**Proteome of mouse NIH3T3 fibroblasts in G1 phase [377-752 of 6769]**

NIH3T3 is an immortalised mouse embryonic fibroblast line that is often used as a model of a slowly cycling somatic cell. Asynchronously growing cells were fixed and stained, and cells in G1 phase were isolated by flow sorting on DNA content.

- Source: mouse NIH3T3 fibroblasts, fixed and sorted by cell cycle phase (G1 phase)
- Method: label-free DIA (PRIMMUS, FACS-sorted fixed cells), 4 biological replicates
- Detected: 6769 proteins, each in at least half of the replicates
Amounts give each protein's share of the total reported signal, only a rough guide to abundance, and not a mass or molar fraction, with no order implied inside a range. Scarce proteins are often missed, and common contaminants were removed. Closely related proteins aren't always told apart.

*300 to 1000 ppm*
Acly [Q91V92]; Actbl2 [Q8BFZ3]; Actr2 [P61161]; Actr3 [Q99JY9]; Adk [P55264]; Ak2 [Q9WTP6]; Aldh2 [P47738]; Anp32b [Q9EST5]; Anxa6 [P14824]; Arhgdib [Q61599]; Arl6ip5 [Q8R5J9].
Arpc2 [Q9CVB6]; Arpc3 [Q9JM76]; Atic [Q9CWJ9]; Atp2a2 [O55143]; Banf1 [O54962]; Bcr [Q6PAJ1]; Btf3 [Q64152]; Cand1 [Q6ZQ38]; Capza1 [P47753]; Cbx3 [P23198]; Cnn2 [Q08093].
Cse1l [Q9ERK4]; Ctsa [P16675]; Dars1 [Q922B2]; Ddb1 [Q3U1J4]; Ddost [O54734]; Ddx3x [Q62167]; Dlst [Q9D2G2]; Ehd2 [Q8BH64]; Eif1ax [Q8BMJ3]; Eif2s1 [Q6ZWX6]; Eif2s3x [Q9Z0N1].
Eif3a [P23116]; Eif3e [P60229]; Eif3g [Q9Z1D1]; Eif3h [Q91WK2]; Eif4g1 [Q6NZJ6]; Elavl1 [P70372]; Etfb [Q9DCW4]; Fdps [Q920E5]; Fkbp1a [P26883]; Fn1 [P11276]; Fubp1 [Q91WJ8].
Fxr1 [Q61584]; Gars1 [Q9CZD3]; Gemin5 [Q8BX17]; Gpi [P06745]; Gstm1 [P10649]; H2ac21 [Q64522]; Hdlbp [Q8VDJ3]; Hmgb2 [P30681]; Hnrnpdl [Q9Z130]; Hnrnph1 [O35737]; Hnrnpl [Q8R081].
Hsph1 [Q61699]; Ifitm3 [Q9CQW9]; Itgb1 [P09055]; Kars1 [Q99MN1]; Ldhb [P16125]; Lima1 [Q9ERG0]; Macroh2a1 [Q9QZQ8]; Map1lc3b [Q9CQV6]; Map4 [P27546]; Mapre1 [Q61166]; Mcm3 [P25206].
Mcm5 [P49718]; Mtdh [Q80WJ7]; Nap1l4 [Q78ZA7]; Nars1 [Q8BP47]; P4ha1 [Q60715]; Pdcd6ip [Q9WU78]; Pgd [Q9DCD0]; Plekhh1 [Q80TI1]; Ppid [Q9CR16]; Ppp2r1a [Q76MZ3]; Prdx5 [P99029].
Prmt1 [Q9JIF0]; Prpf19 [Q99KP6]; Psip1 [Q99JF8]; Psmb4 [P99026]; Psmb7 [P70195]; Psmc2 [P46471]; Psmc4 [P54775]; Psmc6 [P62334]; Psmd13 [Q9WVJ2]; Psmd14 [O35593]; Psmd2 [Q8VDM4].
Psme1 [P97371]; Puf60 [Q3UEB3]; Rab18 [P35293]; Rab1a [P62821]; Rab5c [P35278]; Raly [Q64012]; Rars1 [Q9D0I9]; Rcc2 [Q8BK67]; Rpl30 [P62889]; Rrbp1 [Q99PL5]; Rsu1 [Q01730].
Sar1a [P36536]; Sarnp [Q9D1J3]; Sec31a [Q3UPL0]; Septin11 [Q8C1B7]; Septin2 [P42208]; Septin9 [Q80UG5]; Sf3b3 [Q921M3]; Snrnp70 [Q62376]; Snrpa1 [P57784]; Snrpg [P62309]; Snu13 [Q9D0T1].
Srm [Q64674]; Ssb [P32067]; Tln1 [P26039]; Tmed10 [Q9D1D4]; Tmpo [Q61033]; Tomm20 [Q9DCC8]; Tpt1 [P63028]; Tra2b [P62996]; Trap1 [Q9CQN1]; Txndc5 [Q91W90]; U2surp [Q6NV83].
Uba1 [Q02053]; Ube2v1 [Q9CZY3]; Ugdh [O70475]; Usp5 [P56399]; Vars1 [Q9Z1Q9]; Vdac2 [Q60930].

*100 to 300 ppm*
Aacs [Q9D2R0]; Aars1 [Q8BGQ7]; Abce1 [P61222]; Abcf2 [Q99LE6]; Acadl [P51174]; Acat1 [Q8QZT1]; Acp1 [Q9D358]; Adss2 [P46664]; Ak1 [Q9R0Y5]; Akr1b8 [P45377]; Aldh18a1 [Q9Z110]; Ank3 [G5E8K5]; Anp32a [O35381]; Anp32e [P97822]; Ap2b1 [Q9DBG3]; Ap2m1 [P84091]; Ap2s1 [P62743]; Api5 [O35841]; Aprt [P08030].
Arcn1 [Q5XJY5]; Arf2 [Q8BSL7]; Arl1 [P61211]; Arpc1b [Q9WV32]; Arpc5 [Q9CPW4]; Atp1b1 [P14094]; Atp5f1c [Q91VR2]; Atp5me [Q06185]; Atp5pb [Q9CQQ7]; Atp5po [Q9DB20]; Bin1 [O08539]; Btf3l4 [Q9CQH7]; Bub3 [Q9WVA3]; Cad [B2RQC6]; Capn2 [O08529]; Capns1 [O88456]; Capza2 [P47754]; Cavin2 [Q63918]; Cbx5 [Q61686].
Cdc37 [Q61081]; Cdh2 [P15116]; Cdv3 [Q4VAA2]; Chchd2 [Q9D1L0]; Chd4 [Q6PDQ2]; Clta [O08585]; Cmpk1 [Q9DBP5]; Coa3 [Q9D2R6]; Copa [Q8CIE6]; Copb1 [Q9JIF7]; Copb2 [O55029]; Copz1 [P61924]; Coro1c [Q9WUM4]; Cox6b1 [P56391]; Cox7c [P17665]; Cpsf6 [Q6NVF9]; Csde1 [Q91W50]; Ctps1 [P70698]; Ctsd [P18242].
Cyb5a [P56395]; Dad1 [P61804]; Dctn2 [Q99KJ8]; Ddx1 [Q91VR5]; Ddx17 [Q501J6]; Dhfr [P00375]; Dhx15 [O35286]; Dhx9 [O70133]; Dld [O08749]; Dnaja2 [Q9QYJ0]; Dnajb11 [Q99KV1]; Dnajc3 [Q91YW3]; Dynll1 [P63168]; Edf1 [Q9JMG1]; Eif2a [Q8BJW6]; Eif3b [Q8JZQ9]; Eif3c [Q8R1B4]; Eif3d [O70194]; Eif3f [Q9DCH4].
Eif3j1/Eif3j2 [Q3UGC7]; Eif3k [Q9DBZ5]; Eif3l [Q8QZY1]; Eif4a3 [Q91VC3]; Eif4e [P63073]; Eif5 [P59325]; Eif6 [O55135]; Eny2 [Q9JIX0]; Epb41l2 [O70318]; Ephx1 [Q9D379]; Eprs1 [Q8CGC7]; Erc1 [Q99MI1]; Erp29 [P57759]; Etf1 [Q8BWY3]; Fabp5 [Q05816]; Fen1 [P39749]; Fh [P97807]; Fkbp4 [P30416]; Flot2 [Q60634].
Gabarapl2 [P60521]; Gart [Q64737]; Glrx3 [Q9CQM9]; Gmps [Q3THK7]; Gsta4 [P24472]; H1-1 [P43275]; H2bc14 [P10854]; Hadha [Q8BMS1]; Hadhb [Q99JY0]; Hmga2 [P52927]; Hmgn2 [P09602]; Hnrnpul2 [Q00PI9]; Hsd17b12 [O70503]; Hspb8 [Q9JK92]; Hyou1 [Q9JKR6]; Iars1 [Q8BU30]; Igf2bp2 [Q5SF07]; Igf2bp3 [Q9CPN8]; Ilf3 [Q9Z1X4].
Immt [Q8CAQ8]; Impdh2 [P24547]; Ipo5 [Q8BKC5]; Ipo7 [Q9EPL8]; Kpna2 [P52293]; Kpna3 [O35344]; Lars1 [Q8BMJ2]; Lman1 [Q9D0F3]; Lman2 [Q9DBH5]; Lpp [Q8BFW7]; Lrp1 [Q91ZX7]; Lrpprc [Q6PB66]; Lsm2 [O35900]; Mad2l1 [Q9Z1B5]; Mapk1 [P63085]; Marcks [P26645]; Matr3 [Q8K310]; Mcm6 [P97311]; Mcm7 [Q61881].
Mthfd1l [Q3V3R1]; Myo1c [Q9WTI7]; Nop2 [Q922K7]; Nop56 [Q9D6Z1]; Nova2 [A0A1W2P872]; Npm3 [Q9CPP0]; Nqo1 [Q64669]; Nsun2 [Q1HFZ0]; Nudc [O35685]; Nudt21 [Q9CQF3]; Nup93 [Q8BJ71]; Ola1 [Q9CZ30]; Otub1 [Q7TQI3]; Pacsin2 [Q9WVE8]; Pafah1b1 [P63005]; Pafah1b2 [Q61206]; Pcolce [Q61398]; Pdha1 [P35486]; Pds5b [Q4VA53].
Pfdn2 [O70591]; Pgls [Q9CQ60]; Pgrmc1 [O55022]; Phf5a [P83870]; Pitpna [P53810]; Poglut2 [Q9JHP7]; Ppp1r13b [Q62415]; Prdx3 [P20108]; Prep [Q9QUR6]; Psma2 [P49722]; Psma3 [O70435]; Psma5 [Q9Z2U1]; Psma6 [Q9QUM9]; Psma7 [Q9Z2U0]; Psmb1 [O09061]; Psmb2 [Q9R1P3]; Psmb3 [Q9R1P1]; Psmb6 [Q60692]; Psmc5 [P62196].
Psmd1 [Q3TXS7]; Psmd11 [Q8BG32]; Psmd12 [Q9D8W5]; Psmd3 [P14685]; Psmd6 [Q99JI4]; Psmd8 [Q9CX56]; Psme2 [P97372]; Psme3 [P61290]; Ptgs1 [P22437]; Rab10 [P61027]; Rab6a [P35279]; Rangap1 [P46061]; Rap1b [Q99JI6]; Rbbp4 [Q60972]; Rbm39 [Q8VH51]; Rbm8a [Q9CWZ3]; Rcn3 [Q8BH97]; Rdx [P26043]; Rnh1 [Q91VI7].
Rpl36a [P83882]; Rpl39 [P62892]; Rpn2 [Q9DBG6]; Rps27 [Q6ZWU9]; Rsl1d1 [Q8BVY0]; Rtcb [Q99LF4]; Ruvbl1 [P60122]; Ruvbl2 [Q9WTM5]; Safb [D3YXK2]; Sars1 [P26638]; Sec61a1 [P61620]; Sec63 [Q8VHE0]; Set [Q9EQU5]; Sf1 [Q64213]; Sf3a1 [Q8K4Z5]; Sf3b1 [Q99NB9]; Sf3b2 [Q3UJB0]; Sf3b5 [Q923D4]; Slc25a24 [Q8BMD8].
Slc3a2 [P10852]; Smc4 [Q8CG47]; Snrpb2 [Q9CQI7]; Snrpd1 [P62315]; Snx1 [Q9WV80]; Snx3 [O70492]; Sptan1 [P16546]; Sptbn1 [Q62261]; Sri [Q6P069]; Srrm2 [Q8BTI8]; Srsf9 [Q9D0B0]; Stmn1 [P54227]; Stt3a [P46978]; Synpo [Q8CC35]; Tardbp [Q921F2]; Tars1 [Q9D0R2]; Tbc1d15 [Q9CXF4]; Tbc1d8b [A3KGB4]; Tcea1 [P10711].
Tecr [Q9CY27]; Tmem119 [Q8R138]; Tnpo1 [Q8BFY9]; Top1 [Q04750]; Top2a [Q01320]; Tpp2 [Q64514]; Tubb2a [Q7TMM9]; Tufm [Q8BFR5]; Txndc12 [Q9CQU0]; U2af1 [Q9D883]; U2af2 [P26369]; Ubap2l [Q80X50]; Ube2k [P61087]; Ubxn1 [Q922Y1]; Ubxn2b [Q0KL01]; Umps [P13439]; Uqcrfs1 [Q9CR68]; Vdac1 [Q60932]; Vps26a [P40336].
Vps4b [P46467]; Xpo1 [Q6P5F9].